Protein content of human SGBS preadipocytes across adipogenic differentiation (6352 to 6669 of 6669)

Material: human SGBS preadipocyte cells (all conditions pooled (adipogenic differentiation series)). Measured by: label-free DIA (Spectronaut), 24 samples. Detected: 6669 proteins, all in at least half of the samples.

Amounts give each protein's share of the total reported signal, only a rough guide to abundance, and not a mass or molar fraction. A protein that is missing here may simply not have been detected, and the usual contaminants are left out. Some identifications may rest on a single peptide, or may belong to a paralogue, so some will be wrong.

Rank,Gene,Share (ppm),Detected in
6352,FRMPD3,3.5,19/24
6353,RBM4B,3.5,21/24
6354,DNASE1L1,3.4,14/24
6355,TNFRSF10D,3.4,23/24
6356,RETREG1,3.4,15/24
6357,TANK,3.4,22/24
6358,TTF2,3.4,21/24
6359,BRD2,3.4,24/24
6360,METTL2B/METTL2A,3.4,15/24
6361,CDC26,3.4,23/24
6362,RPUSD2,3.4,24/24
6363,SDHAF2,3.4,20/24
6364,TMEM41A,3.4,24/24
6365,ITPKC,3.3,15/24
6366,MAST2,3.3,16/24
6367,WDR35,3.3,21/24
6368,ICMT,3.3,23/24
6369,ZMYND8,3.3,22/24
6370,CLEC14A,3.3,23/24
6371,USP30,3.3,14/24
6372,TARBP1,3.3,23/24
6373,NOL12,3.3,12/24
6374,SLC2A3,3.3,13/24
6375,H2AC20/H2AC18,3.3,24/24
6376,PUM2,3.3,19/24
6377,PMF1,3.3,22/24
6378,BRD1,3.3,16/24
6379,ARFRP1,3.2,16/24
6380,CALHM2,3.2,16/24
6381,ADARB1,3.2,24/24
6382,CYP4F22,3.2,16/24
6383,C4orf33,3.2,17/24
6384,PRPF18,3.2,18/24
6385,LGALSL,3.2,23/24
6386,ADAT3,3.2,23/24
6387,PIGO,3.2,19/24
6388,SLC11A2,3.2,13/24
6389,MBOAT2,3.2,16/24
6390,SLC26A11,3.2,15/24
6391,PPP2R3A,3.2,23/24
6392,HLA-E,3.2,16/24
6393,RCBTB2,3.2,15/24
6394,PHF3,3.1,24/24
6395,ESF1,3.1,24/24
6396,ADCY3,3.1,14/24
6397,LRRC17,3.1,22/24
6398,TMEM38B,3.1,15/24
6399,SMIM7,3.1,15/24
6400,SH3BP4,3.1,24/24
6401,SETD1A,3.1,15/24
6402,CDS2,3.1,24/24
6403,LAGE3,3.1,24/24
6404,CLK3,3.1,14/24
6405,PCIF1,3.1,14/24
6406,NCAPD2,3.1,12/24
6407,GALNT4,3,15/24
6408,ST6GALNAC4,3,20/24
6409,MAGI1,3,24/24
6410,GABPB1,3,24/24
6411,SNED1,3,12/24
6412,MRAP,3,12/24
6413,CKS2,3,14/24
6414,TTC9C,3,14/24
6415,MLH1,3,19/24
6416,RPP40,3,24/24
6417,MAPT,3,15/24
6418,NECTIN3,3,12/24
6419,VSIR,3,17/24
6420,PRR12,3,15/24
6421,EXOC6,3,18/24
6422,PLCXD1,3,15/24
6423,VSTM4,3,16/24
6424,DHX8,3,17/24
6425,CEP68,3,23/24
6426,DDX10,3,22/24
6427,TARS3,2.9,24/24
6428,CKS1B,2.9,15/24
6429,AP5B1,2.9,20/24
6430,NFX1,2.9,22/24
6431,USP53,2.9,15/24
6432,DTNA,2.9,18/24
6433,ITGB1BP1,2.9,22/24
6434,SH2B1,2.9,18/24
6435,DEPDC5,2.9,19/24
6436,DALRD3,2.9,18/24
6437,ERBB2,2.9,19/24
6438,TSPAN31,2.9,22/24
6439,DCAF10,2.9,24/24
6440,GMPR,2.8,14/24
6441,VEZF1,2.8,14/24
6442,NCOA4,2.8,23/24
6443,ARHGAP24,2.8,17/24
6444,SPIN1,2.8,17/24
6445,IFT140,2.8,22/24
6446,NEURL4,2.8,22/24
6447,HCAR3,2.8,15/24
6448,MFAP5,2.8,17/24
6449,NCOR1,2.8,21/24
6450,OTUD7B,2.8,24/24
6451,PAM,2.7,17/24
6452,NUDT7,2.7,12/24
6453,NSRP1,2.7,22/24
6454,SMAD3,2.7,13/24
6455,GFRA1,2.7,24/24
6456,DOLPP1,2.7,23/24
6457,MORF4L1,2.7,13/24
6458,POLR2K,2.7,15/24
6459,LRRC8C,2.7,19/24
6460,NAT14,2.7,13/24
6461,JAG1,2.7,24/24
6462,CEP250,2.7,14/24
6463,TMT1B,2.7,16/24
6464,ZWILCH,2.7,13/24
6465,SMC6,2.7,17/24
6466,TAOK2,2.7,23/24
6467,FMN2,2.7,14/24
6468,TINAGL1,2.7,12/24
6469,ZDHHC20,2.7,15/24
6470,ANKH,2.7,14/24
6471,UBXN2A,2.7,12/24
6472,NOTCH1,2.7,15/24
6473,PARL,2.6,16/24
6474,MCM3AP,2.6,15/24
6475,CDO1,2.6,14/24
6476,TMCO4,2.6,22/24
6477,PLEKHM2,2.6,18/24
6478,RNF149,2.6,14/24
6479,SMIM13,2.6,20/24
6480,INTS9,2.6,16/24
6481,PJA1,2.6,22/24
6482,DSG2,2.6,16/24
6483,NUCKS1,2.6,21/24
6484,KCNK2,2.6,13/24
6485,LPCAT4,2.6,13/24
6486,BHMT2,2.6,15/24
6487,TTC8,2.6,16/24
6488,F10,2.6,13/24
6489,LEPROT,2.6,21/24
6490,FBLN5,2.6,14/24
6491,HRG,2.5,12/24
6492,PCSK9,2.5,15/24
6493,KDM1B,2.5,23/24
6494,SDC1,2.5,15/24
6495,MED12,2.5,21/24
6496,EIF4ENIF1,2.5,21/24
6497,C1orf174,2.5,20/24
6498,TYW3,2.5,15/24
6499,NIPBL,2.5,23/24
6500,ACAN,2.5,14/24
6501,CETN3,2.5,12/24
6502,PGAP1,2.5,14/24
6503,RSF1,2.5,13/24
6504,TRAF3IP1,2.5,14/24
6505,ZMYM2,2.5,16/24
6506,GTF2H1,2.5,15/24
6507,PRR15,2.5,21/24
6508,ORC4,2.4,17/24
6509,ZBED1,2.4,21/24
6510,ANAPC10,2.4,13/24
6511,MICALL2,2.4,13/24
6512,IRAK3,2.4,14/24
6513,TDRD3,2.4,23/24
6514,SYTL4,2.4,12/24
6515,HERPUD1,2.4,16/24
6516,DGKZ,2.4,24/24
6517,TAB3,2.4,23/24
6518,CBLB,2.4,16/24
6519,SNCG,2.4,20/24
6520,TDP2,2.3,16/24
6521,B3GNTL1,2.3,16/24
6522,HCLS1,2.3,23/24
6523,FGL2,2.3,12/24
6524,ZNF667/ZFP2,2.3,21/24
6525,BLTP1,2.3,23/24
6526,UCK1,2.3,13/24
6527,NDUFB2,2.3,15/24
6528,FZD2,2.3,12/24
6529,ANKRD46,2.3,14/24
6530,TNRC6A,2.3,17/24
6531,RAMAC,2.3,16/24
6532,GSTT2/GSTT2B,2.3,16/24
6533,RPAP2,2.3,23/24
6534,TLE5,2.3,16/24
6535,TREMBL:Q1RMK2,2.2,22/24
6536,ENGASE,2.2,13/24
6537,S100P,2.2,12/24
6538,PARD3B,2.2,18/24
6539,C6orf136,2.2,16/24
6540,KHDC4,2.2,15/24
6541,SLC25A44,2.2,12/24
6542,VPS54,2.2,23/24
6543,SURF2,2.2,16/24
6544,RBM33,2.2,20/24
6545,SETX,2.2,23/24
6546,PISD,2.1,22/24
6547,TCF7L2,2.1,16/24
6548,ARHGAP23,2.1,17/24
6549,MFSD8,2.1,24/24
6550,CRACR2A,2.1,21/24
6551,RGL1,2.1,15/24
6552,ADSS1,2.1,12/24
6553,RBM45,2.1,20/24
6554,GPATCH4,2.1,14/24
6555,NR2C1,2.1,14/24
6556,ZHX3,2.1,17/24
6557,PPP1R37,2.1,12/24
6558,ZDHHC3,2.1,17/24
6559,MCRIP2,2.1,16/24
6560,CHPT1,2.1,15/24
6561,EPM2AIP1,2.1,12/24
6562,PHF6,2,24/24
6563,PIK3C2B,2,16/24
6564,RUSC2,2,17/24
6565,FCN1,2,14/24
6566,SIN3B,2,12/24
6567,PET117,2,17/24
6568,CHTOP,2,23/24
6569,PEX10,2,16/24
6570,CFLAR,2,16/24
6571,NR1H3,2,15/24
6572,KRI1,2,22/24
6573,KDM4A,2,14/24
6574,DENND5A,2,15/24
6575,ARID4B,2,20/24
6576,ZGPAT,2,15/24
6577,TFPI,2,13/24
6578,FGR,2,13/24
6579,ANKRD39,1.9,15/24
6580,HUS1,1.9,13/24
6581,AMPD3,1.9,12/24
6582,ADCK5,1.9,13/24
6583,PPP1R11,1.9,14/24
6584,KDELR1,1.9,18/24
6585,UBR7,1.9,14/24
6586,KDM4B,1.9,14/24
6587,P2RY12,1.9,12/24
6588,NBEAL1,1.9,15/24
6589,WDR83,1.9,22/24
6590,PTGS2,1.9,12/24
6591,POMK,1.9,14/24
6592,MORF4L2,1.9,22/24
6593,DAPK2,1.8,14/24
6594,ZNF460,1.8,18/24
6595,FRMD6,1.8,13/24
6596,AKAP5,1.8,13/24
6597,SMDT1,1.8,19/24
6598,RWDD3,1.8,17/24
6599,TUBGCP5,1.8,16/24
6600,RNPC3,1.7,18/24
6601,NOP9,1.7,13/24
6602,IFT122,1.7,16/24
6603,NINJ1,1.7,18/24
6604,CRPPA,1.7,19/24
6605,GSTCD,1.7,17/24
6606,TBC1D20,1.6,19/24
6607,ARMC9,1.6,12/24
6608,NDEL1,1.6,18/24
6609,SUZ12,1.6,22/24
6610,EIF4E3,1.6,15/24
6611,ADRA2A,1.6,14/24
6612,CLCN6,1.6,13/24
6613,HEXD,1.6,14/24
6614,CHST7,1.6,13/24
6615,NFYC,1.6,14/24
6616,MKLN1,1.6,12/24
6617,STC2,1.6,13/24
6618,TEX261,1.5,18/24
6619,FAM171B,1.5,12/24
6620,FITM2,1.5,19/24
6621,ST3GAL4,1.5,12/24
6622,GDF15,1.5,15/24
6623,CHCHD7,1.5,12/24
6624,PAN2,1.5,18/24
6625,INPP5B,1.5,13/24
6626,ZBTB21,1.4,18/24
6627,IL15RA,1.4,14/24
6628,ZFHX4,1.4,17/24
6629,STXBP6,1.4,13/24
6630,CDK13,1.4,13/24
6631,FOXP1,1.4,14/24
6632,DAXX,1.4,19/24
6633,CASP10,1.3,13/24
6634,TMEM100,1.3,14/24
6635,CIC,1.3,13/24
6636,IFI27L2,1.3,14/24
6637,SNX16,1.3,15/24
6638,NEO1,1.3,16/24
6639,TMEM50B,1.3,18/24
6640,FZD6,1.3,18/24
6641,ARRB2,1.2,12/24
6642,CCNT2,1.2,16/24
6643,LZTS2,1.2,12/24
6644,GAB1,1.1,17/24
6645,RCHY1,1.1,13/24
6646,PLEKHA1,1.1,13/24
6647,ZNF185,1.1,13/24
6648,MAST4,1.1,19/24
6649,CEP97,1.1,14/24
6650,FEM1B,1.1,14/24
6651,YAE1,1,13/24
6652,SLC39A9,1,17/24
6653,BANP,1,16/24
6654,TRMT10A,0.99,15/24
6655,RNF41,0.95,15/24
6656,ITGBL1,0.93,13/24
6657,DMKN,0.91,12/24
6658,DOP1A,0.88,18/24
6659,MTFMT,0.87,13/24
6660,ITGB2,0.86,13/24
6661,ARNT,0.85,12/24
6662,HVCN1,0.83,13/24
6663,TMEM35A,0.69,12/24
6664,SMIM1,0.69,13/24
6665,LRRC14,0.66,13/24
6666,CCDC82,0.6,14/24
6667,UNC5B,0.59,13/24
6668,CYB5D2,0.56,12/24
6669,CDK2AP1,0.14,12/24